**Streptomyces coelicolor SCO0584 (Cytochrome P450)**

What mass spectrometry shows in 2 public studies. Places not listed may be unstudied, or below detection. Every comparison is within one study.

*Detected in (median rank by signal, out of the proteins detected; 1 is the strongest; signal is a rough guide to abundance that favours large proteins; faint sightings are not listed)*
* cultured cells | rank 1300 of 1900 (2 studies, 1200 to 1400)

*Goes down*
* strain 2H1A vs wild type — Streptomyces coelicolor colonies grown on SFM agar — 2× (n=3)
* strain 2H1I vs wild type — Streptomyces coelicolor colonies grown on SFM agar — 2.3× (n=3)
* strain 8H1B vs wild type — Streptomyces coelicolor colonies grown on SFM agar — 2.1× (n=3)
* strain 9H1A vs wild type — Streptomyces coelicolor colonies grown on SFM agar — 2.6× (n=3)
* strain 9H1B vs wild type — Streptomyces coelicolor colonies grown on SFM agar — 2.2× (n=3)